== Free amino acids in rat mesenchymal stem cells on acid-etched versus plain titanium ==

Primary rat mesenchymal stem cells were cultured for seven days either on plain titanium foil or on titanium roughened by sequential hydrofluoric and sulfuric acid etching. Acid etching creates a micro-rough surface that is widely used on orthopaedic implants to encourage bone-forming cell behaviour. Intracellular free amino acids were measured by targeted LC-MS/MS.

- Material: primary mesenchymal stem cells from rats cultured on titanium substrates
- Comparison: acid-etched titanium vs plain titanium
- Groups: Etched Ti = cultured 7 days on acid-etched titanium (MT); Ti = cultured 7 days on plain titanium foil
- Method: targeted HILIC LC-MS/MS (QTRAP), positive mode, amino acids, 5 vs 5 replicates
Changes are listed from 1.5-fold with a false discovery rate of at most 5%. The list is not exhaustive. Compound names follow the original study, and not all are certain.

Of 20 compounds tested, 1 was higher and 1 lower in “Etched Ti” than in “Ti”.

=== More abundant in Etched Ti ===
Hydroxyproline: 1.8-fold, 5/5 agree.

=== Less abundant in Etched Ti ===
Histidine: 1.5-fold, 5/5 agree.

Two amino acids pass the test for a difference between the surfaces. Hydroxyproline, which is derived from collagen, is higher on the etched surface, while histidine is lower. Hydroxyproline is present only at trace levels, so its fold change rests on small amounts.